PSMB5 Proteasome subunit beta type-5, Homo sapiens (entries 1 to 294 of 1178)

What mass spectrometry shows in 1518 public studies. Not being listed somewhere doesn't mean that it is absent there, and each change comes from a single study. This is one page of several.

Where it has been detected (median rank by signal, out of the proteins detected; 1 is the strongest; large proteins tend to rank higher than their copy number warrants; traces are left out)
IMR-90 cells  no. 57 of 7500 (1 study)
HEK293T cells (Homo sapiens with Severe acute respiratory syndrome coronavirus 2)  no. 200 of 5200 (1 study)
BT40 cells  no. 200 of 4600 (1 study)
medulloblastoma tumor  no. 280 of 8300 (1 study)
OV81.2 cells  no. 270 of 7200 (1 study)
BLM cells  no. 280 of 7700 (1 study)
limbal epithelial stem cells  no. 220 of 4100 (1 study)
semen  no. 150 of 1800 (1 study)
NBL-S cells  no. 220 of 3900 (1 study)
hepatic progenitor cells  no. 210 of 3400 (1 study)
SK-MEL-147 cells  no. 330 of 8000 (1 study)
BxPC-3 cells  no. 220 of 3300 (3 studies, 210 to 910)
trophectoderm-like cells  no. 350 of 8600 (1 study)
Caco-2 cells  no. 270 of 4900 (6 studies, 67 to 980)
Ewing sarcoma cells  no. 330 of 7300 (1 study)
NLF cells  no. 240 of 3600 (1 study)
H1944 cells  no. 220 of 2700 (1 study)
iPSC-derived midbrain dopaminergic neurons  no. 350 of 6800 (2 studies, 320 to 370)
cultured cancer cells  no. 390 of 8300 (1 study)
pancreatic cancer cells  no. 340 of 6300 (3 studies, 140 to 1200)
hESC-derived organoids  no. 360 of 7200 (1 study)
lentoid bodies  no. 410 of 8700 (1 study)
Merkel cell carcinoma xenograft tumor (Homo sapiens with Mus musculus)  no. 450 of 11000 (1 study)
OVCAR-8 cells  no. 340 of 6000 (3 studies, 310 to 700)
jejunal enteroids  no. 380 of 6700 (1 study)
articular chondrocytes  no. 410 of 7200 (1 study)
ChiPS4 cells  no. 300 of 3900 (1 study)
SCC61 cells  no. 280 of 3300 (1 study)
intervertebral disc  no. 190 of 1400 (1 study)
SKOV3-IP1 cells  no. 400 of 6300 (1 study)
double-positive cells  no. 400 of 5800 (1 study)
JSQ-3 cells  no. 300 of 3300 (1 study)
LS180 cells  no. 570 of 11000 (1 study)
iPSC-derived dopaminergic neurons  no. 520 of 8800 (1 study)
neurons  no. 430 of 5800 (1 study)
HPNE cells  no. 400 of 4900 (1 study)
cortical plate  no. 290 of 2600 (1 study)
H1299 cells  no. 490 of 7300 (3 studies, 270 to 850)
SK-N-BE(2) cells  no. 460 of 6600 (2 studies, 310 to 610)
brain organoids (Homo sapiens with Oropouche virus)  no. 420 of 5200 (1 study)
liver sinusoidal endothelial cells  no. 480 of 6800 (1 study)
sperm  no. 300 of 2600 (9 studies, middle half 170 to 720)
induced neurons  no. 440 of 5900 (5 studies, 270 to 1100)
imBMEP-A cells  no. 340 of 3500 (1 study)
A549 cells (Homo sapiens with Influenza A virus)  no. 490 of 7100 (4 studies, 280 to 1200)
Flp-In T-REx 293 cells  no. 540 of 8300 (1 study)
reticulocytes  no. 200 of 1200 (1 study)
PSN1 cells  no. 560 of 8900 (1 study)
lens  no. 180 of 880 (2 studies, 160 to 190)
HEK293 Flp-In cells  no. 540 of 8400 (1 study)
lung microvascular endothelial cells  no. 410 of 4600 (1 study)
H4 neuroglioma cells  no. 360 of 3500 (1 study)
glioma stem cells  no. 510 of 7000 (3 studies, 490 to 840)
stratum corneum  no. 360 of 3500 (1 study)
OECM-1 cells  no. 500 of 6700 (1 study)
PC-3 and PC-3M cells  no. 320 of 2600 (1 study)
VCaP cells  no. 490 of 6300 (2 studies, 360 to 610)
pancreatic β-like cell spheroids  no. 300 of 2400 (1 study)
gingival fibroblasts (Homo sapiens with Human alphaherpesvirus 1)  no. 450 of 5200 (1 study)
neural progenitor cells  no. 510 of 6500 (4 studies, 480 to 720)
LNCaP AI cells  no. 520 of 6700 (1 study)
medulloblastoma  no. 560 of 7700 (2 studies, 260 to 850)
NCI-H1975 cells  no. 470 of 5500 (2 studies, 280 to 660)
HEK293A cells  no. 430 of 4400 (1 study)
NCI-H838 cells  no. 360 of 3100 (1 study)
olfactory neuroepithelial cells  no. 350 of 2900 (1 study)
DU145 cells  no. 510 of 6200 (2 studies, 410 to 620)
MDA-MB-415 cells  no. 420 of 4000 (1 study)
T24 cells  no. 440 of 4400 (4 studies, 330 to 760)
A549-ACE2 cells (Homo sapiens with Severe acute respiratory syndrome-related coronavirus)  no. 500 of 5700 (1 study)
red blood cells  no. 150 of 520 (8 studies, middle half 130 to 230)
SiHa cells (Homo sapiens with Human papillomavirus type 16)  no. 420 of 3900 (1 study)
teratoma  no. 390 of 3400 (1 study)
H9 embryonic stem cells  no. 450 of 4600 (1 study)
T-REx-293 cells  no. 560 of 7100 (2 studies, 540 to 590)
neuroepithelial stem cells  no. 380 of 3200 (1 study)
ventricular zone  no. 340 of 2600 (1 study)
alveoli  no. 250 of 1400 (1 study)
seminal plasma  no. 190 of 780 (1 study)
IMR-32 cells  no. 380 of 3200 (1 study)
differentiated neurons  no. 390 of 3200 (1 study)
Huh7 xenograft tumor (Homo sapiens with Mus musculus)  no. 450 of 4400 (1 study)
iPSC-derived cortical neurons  no. 500 of 5500 (2 studies, 440 to 560)
HMEC-1 cells  no. 400 of 3300 (1 study)
microglia  no. 580 of 7200 (1 study)
hepatocyte-like cells  no. 390 of 3300 (1 study)
neural stem cell spheroids  no. 360 of 2600 (1 study)
A1847 cells  no. 460 of 4400 (1 study)
A2780 cells  no. 550 of 6100 (4 studies, 260 to 700)
iPSC-derived myoblasts  no. 530 of 5700 (1 study)
pancreatic stroma  no. 320 of 2000 (1 study)
143B cells  no. 480 of 4500 (1 study)
brain microvascular endothelial cells  no. 500 of 4900 (5 studies, 360 to 920)
small airway  no. 370 of 2600 (1 study)
dermal lymphatic endothelial cells  no. 490 of 4600 (1 study)
pancreatic duct-like organoids  no. 520 of 5200 (2 studies, 450 to 590)
iPSC-derived podocytes  no. 420 of 3400 (1 study)
anterior lens capsule  no. 540 of 5500 (1 study)
NT2-D1 cells  no. 510 of 4800 (1 study)
neural stem cells  no. 670 of 8400 (2 studies, 280 to 1100)
OE19 cells  no. 420 of 3200 (1 study)
ERα-CALUX cells  no. 510 of 4700 (1 study)
A549 cells (Homo sapiens with Human adenovirus C serotype 5)  no. 550 of 5600 (1 study)
U251 cells  no. 550 of 5400 (3 studies, 410 to 790)
Huh1 cells  no. 570 of 5900 (2 studies, 550 to 590)
germinal vesicle oocytes  no. 580 of 6000 (1 study)
K562 cells  no. 570 of 5900 (23 studies, middle half 450 to 810)
CHME3 cells  no. 460 of 3800 (1 study)
A549 cells (Homo sapiens with Influenza B virus)  no. 550 of 5300 (1 study)
gingival epithelial cells  no. 260 of 1100 (1 study)
MKL-1 cells (Homo sapiens with Merkel cell polyomavirus)  no. 470 of 3900 (1 study)
skin organoid epidermis  no. 640 of 7100 (1 study)
2102Ep cells  no. 430 of 3200 (1 study)
GSC456 glioblastoma stem cells  no. 640 of 7000 (1 study)
WM239A cells  no. 650 of 7200 (1 study)
2-cell embryo  no. 600 of 6100 (1 study)
OMM2.3 cells  no. 440 of 3300 (1 study)
SK-N-BE(2) cells (Homo sapiens with Human alphaherpesvirus 3)  no. 580 of 5600 (1 study)
CHLA-266 cells  no. 410 of 2700 (1 study)
myoblasts (Homo sapiens with Zika virus)  no. 450 of 3300 (1 study)
hepatic stellate cells  no. 620 of 6400 (1 study)
HAP1 cells  no. 650 of 7000 (12 studies, middle half 530 to 1100)
RERF-LC-KJ cells  no. 440 of 3300 (1 study)
bronchial epithelial cells (Homo sapiens with Severe acute respiratory syndrome-related coronavirus)  no. 580 of 5400 (1 study)
Huh-7 Lunet cells  no. 410 of 2700 (1 study)
SW620 cells  no. 560 of 5000 (6 studies, 460 to 1300)
bronchial epithelial cells (Homo sapiens with Severe acute respiratory syndrome coronavirus 2)  no. 570 of 5400 (1 study)
Huh7 cells (Homo sapiens with SARS coronavirus)  no. 630 of 6500 (1 study)
WaGa cells (Homo sapiens with Merkel cell polyomavirus)  no. 510 of 4200 (1 study)
OVCAR-3 cells  no. 730 of 8700 (2 studies, 700 to 770)
prostate cancer cells  no. 660 of 7100 (3 studies, 640 to 1200)
MIA PaCa-2 cells  no. 560 of 5100 (13 studies, middle half 420 to 650)
LUHMES cells  no. 540 of 4700 (2 studies, 360 to 720)
HT-1080 cells  no. 560 of 5000 (5 studies, 270 to 1200)
HPAF-II cells  no. 410 of 2700 (3 studies, 330 to 990)
induced pluripotent stem cells  no. 660 of 7000 (20 studies, middle half 510 to 820)
HEK293 cells  no. 580 of 5400 (53 studies, middle half 450 to 780)
SW1463 cells  no. 740 of 8600 (1 study)
cerebellar white matter  no. 240 of 890 (1 study)
293T cells  no. 590 of 5400 (2 studies, 390 to 790)
HepAD38 cells  no. 530 of 4400 (1 study)
myoblasts  no. 420 of 2700 (2 studies, 410 to 430)
skeletal muscle myotubes  no. 480 of 3400 (2 studies, 400 to 560)
hematopoietic stem cells  no. 480 of 3500 (1 study)
COR-L24 cells  no. 760 of 8500 (1 study)
DLD-1 cells  no. 540 of 4200 (8 studies, middle half 510 to 620)
SH-SY5Y cells  no. 700 of 7100 (16 studies, middle half 480 to 940)
subplate  no. 240 of 830 (1 study)
A431 cells  no. 650 of 6200 (4 studies, 270 to 1200)
organotypic epidermis  no. 680 of 6700 (1 study)
HUVEC  no. 650 of 6000 (7 studies, 380 to 1000)
Flp-In 293 cells  no. 740 of 7700 (1 study)
SQ20B cells  no. 480 of 3200 (1 study)
telencephalic organoids  no. 650 of 5900 (1 study)
HEK293T cells  no. 610 of 5200 (47 studies, middle half 430 to 820)
LS174T cells  no. 580 of 4700 (2 studies, 430 to 740)
MCF7 cells  no. 550 of 4200 (37 studies, middle half 390 to 710)
iPSC-derived neurons  no. 700 of 6800 (6 studies, 350 to 900)
MCF7-TR cells  no. 480 of 3100 (1 study)
BT-474 cells  no. 660 of 5800 (4 studies, 500 to 1000)
Patu-T cells  no. 450 of 2800 (1 study)
coronary artery endothelial cells  no. 540 of 3900 (4 studies, 490 to 860)
H460 cells  no. 600 of 4800 (2 studies, 340 to 870)
OE33 cells  no. 590 of 4600 (2 studies, 310 to 870)
colon cancer cells  no. 690 of 6100 (1 study)
TT cells  no. 790 of 8100 (1 study)
HFF-1 cells  no. 600 of 4700 (4 studies, 250 to 930)
RKO cells  no. 640 of 5200 (9 studies, middle half 470 to 820)
melanoma  no. 760 of 7300 (3 studies, 380 to 1900)
A549 cells  no. 690 of 6200 (31 studies, middle half 550 to 960)
DAOY cells  no. 680 of 5900 (2 studies, 430 to 930)
HCC1937 cells  no. 560 of 4100 (1 study)
cerebral organoids  no. 650 of 5400 (9 studies, middle half 540 to 1000)
NCI-H2030 cells  no. 670 of 5600 (2 studies, 640 to 690)
Jurkat cells  no. 680 of 5900 (18 studies, middle half 530 to 870)
SUM159PT cells  no. 670 of 5600 (5 studies, 400 to 2300)
adipocytes  no. 540 of 3700 (2 studies, 480 to 610)
BE(2)-C cells  no. 660 of 5400 (2 studies, 500 to 820)
OMM2.5 cells  no. 520 of 3400 (1 study)
cartilage chondrocytes  no. 500 of 3100 (1 study)
SK-N-BE(2)-C cells  no. 620 of 4700 (1 study)
293T cells (Homo sapiens with Severe acute respiratory syndrome coronavirus 2)  no. 800 of 7600 (1 study)
A673 cells  no. 700 of 5900 (2 studies, 640 to 760)
Huh7 cells  no. 760 of 6900 (13 studies, middle half 670 to 990)
cardiac organoids  no. 660 of 5200 (2 studies, 590 to 730)
cerebellar cortex  no. 260 of 790 (1 study)
pluripotent stem cell-derived neurons  no. 580 of 4100 (1 study)
cultured breast cell line  no. 760 of 6900 (1 study)
SW480 cells  no. 740 of 6500 (9 studies, middle half 520 to 990)
HBEC3-KT cells  no. 630 of 4600 (1 study)
LPS141 cells  no. 750 of 6600 (1 study)
retinal pigment epithelium  no. 780 of 7100 (1 study)
H1688 cells  no. 430 of 2200 (1 study)
urothelial tumor cells  no. 560 of 3700 (1 study)
epithelium overlying fibroblastic foci  no. 470 of 2500 (1 study)
intracranial artery  no. 190 of 420 (1 study)
tumor pericytes  no. 700 of 5600 (1 study)
blastocyst  no. 710 of 5800 (1 study)
neuroblastoma cells  no. 370 of 1600 (3 studies, 280 to 930)
LNCaP cells  no. 660 of 5000 (8 studies, middle half 500 to 790)
AC16 cells  no. 750 of 6500 (2 studies, 540 to 960)
hTERT-BJ-5ta fibroblasts  no. 450 of 2300 (1 study)
soleus muscle  no. 640 of 4700 (2 studies, 590 to 700)
cortical organoids  no. 650 of 4800 (5 studies, 420 to 1000)
hippocampal graft (Homo sapiens with Mus musculus)  no. 820 of 7600 (1 study)
dorsal subventricular zone  no. 260 of 770 (1 study)
striatum  no. 270 of 840 (1 study)
endothelial cells  no. 620 of 4300 (1 study)
PC-3 cells  no. 720 of 5800 (10 studies, middle half 530 to 870)
MelJuSo cells  no. 670 of 5000 (2 studies, 500 to 850)
dermal fibroblasts  no. 710 of 5700 (9 studies, middle half 570 to 880)
HCT116 cells  no. 690 of 5300 (33 studies, middle half 420 to 1000)
H1792 cells  no. 510 of 2900 (1 study)
LS1034 cells  no. 850 of 7900 (1 study)
meningioma  no. 440 of 2100 (1 study)
bone marrow mesenchymal stem cells  no. 600 of 4000 (3 studies, 480 to 1300)
A375 cells  no. 720 of 5600 (16 studies, middle half 500 to 910)
blood  no. 290 of 950 (3 studies, 90 to 470)
iPSC-derived endothelial cells  no. 780 of 6700 (1 study)
SW48 cells  no. 560 of 3400 (1 study)
SK-MEL-2 cells  no. 780 of 6600 (1 study)
stem cell-derived cardiomyocyte aggregates  no. 600 of 4000 (1 study)
DKFZ-BT40 cells  no. 730 of 5600 (1 study)
sweat  no. 290 of 920 (2 studies, 290 to 300)
exocrine pancreas parenchyma  no. 480 of 2500 (1 study)
SNU-387 cells  no. 770 of 6300 (2 studies, 590 to 960)
lateral ganglionic eminence  no. 270 of 770 (1 study)
low-grade serous ovarian cancer cells  no. 570 of 3400 (1 study)
choroid plexus organoids  no. 780 of 6300 (1 study)
IGROV1 cells  no. 710 of 5200 (1 study)
U-87 MG cells  no. 710 of 5200 (4 studies, 620 to 880)
RD cells  no. 870 of 7700 (2 studies, 780 to 950)
intervertebral disc (Homo sapiens with Mycobacterium tuberculosis)  no. 370 of 1400 (1 study)
LX-2 cells  no. 850 of 7300 (2 studies, 820 to 870)
MOLM-13 cells  no. 760 of 5800 (3 studies, 220 to 1800)
22Rv1 cells  no. 700 of 5100 (9 studies, middle half 640 to 1500)
pancreatic stellate cells  no. 640 of 4200 (1 study)
N/TERT keratinocytes  no. 680 of 4700 (1 study)
MV4-11 cells  no. 800 of 6300 (6 studies, 380 to 1400)
frontal lobe  no. 550 of 3000 (1 study)
UPMD2 cells  no. 560 of 3200 (1 study)
midbrain organoids  no. 660 of 4400 (2 studies, 500 to 830)
BJ-5ta cells  no. 810 of 6400 (1 study)
keratinocytes  no. 640 of 4100 (6 studies, 360 to 1100)
JHOC-5 cells  no. 840 of 6900 (2 studies, 600 to 1100)
Mast97 cells  no. 950 of 8700 (1 study)
MD55A3 cells  no. 890 of 7700 (1 study)
prostate cancer organoids  no. 860 of 7100 (1 study)
HFF-1 cells (Homo sapiens with Human betaherpesvirus 5)  no. 730 of 5100 (1 study)
medial ganglionic eminence  no. 280 of 760 (1 study)
MAST109 cells  no. 950 of 8700 (1 study)
brainstem organoids  no. 560 of 3000 (1 study)
myocardium  no. 540 of 2800 (1 study)
CuFi-5 cells  no. 620 of 3700 (1 study)
SCaBER cells  no. 750 of 5400 (1 study)
urothelial tumoroids  no. 640 of 3800 (1 study)
QBI-293 cells  no. 860 of 7000 (1 study)
aortic endothelial cells  no. 820 of 6100 (2 studies, 630 to 1000)
LNCaP-abl cells  no. 450 of 1900 (1 study)
embryonic stem cells  no. 880 of 7100 (6 studies, 680 to 3500)
WM-266-4 cells  no. 520 of 2500 (1 study)
Caki-2 cells  no. 600 of 3300 (1 study)
NCH82 cells  no. 530 of 2600 (1 study)
skin dermal-epidermal junction  no. 320 of 920 (1 study)
EA.hy926 cells  no. 930 of 7900 (2 studies, 500 to 1400)
iPSC-derived cardiomyocyte differentiation culture  no. 690 of 4400 (1 study)
A549-ACE2 cells  no. 800 of 5700 (3 studies, 500 to 860)
spinal cord  no. 300 of 820 (1 study)
cardiac fibroblasts  no. 600 of 3200 (2 studies, 590 to 610)
heart  no. 560 of 2800 (5 studies, 230 to 890)
patient-derived glioblastoma cells  no. 680 of 4100 (1 study)
amnion  no. 490 of 2100 (1 study)
KM12SM cells  no. 880 of 6700 (1 study)
bronchial epithelial cells  no. 650 of 3700 (3 studies, 650 to 760)
brain endothelial cells  no. 1000 of 8500 (1 study)
NB1 cells  no. 990 of 8300 (2 studies, 820 to 1200)
HFFF2 cells (Homo sapiens with Human betaherpesvirus 5)  no. 900 of 6800 (1 study)
SK-MEL-28 cells  no. 910 of 7000 (2 studies, 730 to 1100)
UMRC-2 cells  no. 530 of 2400 (1 study)
3D intestinal model  no. 360 of 1100 (1 study)
T47D cells  no. 720 of 4300 (8 studies, middle half 610 to 940)
HMy2.C1R cells  no. 960 of 7700 (1 study)
cervical squamous cell carcinoma cells  no. 880 of 6300 (1 study)
cardiac endothelial cells  no. 1000 of 8400 (1 study)
Expi293F cells  no. 650 of 3400 (1 study)
RPE1 cells  no. 610 of 3000 (5 studies, 400 to 980)
RT-112 cells  no. 560 of 2600 (2 studies, 420 to 700)
pluripotent stem cells  no. 840 of 5600 (1 study)
GAMG cells  no. 930 of 7000 (2 studies, 650 to 1200)
vertebral bone marrow  no. 310 of 760 (1 study)
pancreas  no. 670 of 3600 (6 studies, 100 to 2000)
PeTa cells  no. 680 of 3700 (1 study)
HSC-6 cells  no. 640 of 3200 (1 study)
A549-ACE2 cells (Homo sapiens with Severe acute respiratory syndrome coronavirus 2)  no. 840 of 5700 (3 studies, 530 to 860)